# Mus musculus Ido1 Indoleamine 2,3-dioxygenase 1

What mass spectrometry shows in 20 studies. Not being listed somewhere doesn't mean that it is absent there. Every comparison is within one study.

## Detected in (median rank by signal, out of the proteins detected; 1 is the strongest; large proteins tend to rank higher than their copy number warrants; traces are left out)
- colon  rank 1200 of 8200 (4 studies, 140 to 2400)
- colon (Mus musculus with Citrobacter rodentium)  rank 1100 of 4700 (1 study)
- cecal submucosal edema  rank 850 of 2100 (1 study)
- colon epithelial cells  rank 2200 of 7300 (2 studies, 1900 to 2600)
- small intestine  rank 2400 of 6900 (1 study)
- sperm  rank 2000 of 4600 (2 studies, 1300 to 2700)
- stomach  rank 3100 of 7100 (1 study)
- lung tumor  rank 2900 of 5500 (1 study)
- ileum  rank 3400 of 6100 (1 study)
- intestine  rank 4400 of 8000 (1 study)
- large intestine  rank 4300 of 7300 (1 study)

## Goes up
- isolated colonic epithelial cells of mice; Citrobacter rodentium infection (14 days) vs uninfected, in epithelial Dhps-deleted mice: quantified only in Dhps KO infected (n=3)
- isolated colonic epithelial cells of mice; epithelial Dhps deletion vs floxed control, both infected with Citrobacter rodentium: 9.3-fold (n=3)
- intestinal epithelial cells isolated from the colon of mice; wild-type Citrobacter rodentium infection vs uninfected: 9.6-fold (n=2)
- intestinal epithelial cells isolated from the colon of mice; infection with Citrobacter rodentium lacking Map and EspF vs uninfected: 3.7-fold (n=2)
- MutuDC dendritic cell line from mouse; CpG vs mock: quantified only in CpG (n=3)
- proximal colon of mice; treated vs untreated: 23-fold (n=8)
- in vitro polarised CD4+ T cells from spleen and lymph nodes of mice; pathogenic Th2 (TSLP + anti-GITR) vs classical Th2 polarisation, in HDAC1 knockout cells: 2.4-fold (n=4)
- in vitro-expanded IL-17-producing γδ T cells from mouse lymph nodes; IL-1β and IL-23 (psoriatic) vs IL-7 alone (homeostatic): 1.9-fold (n=12)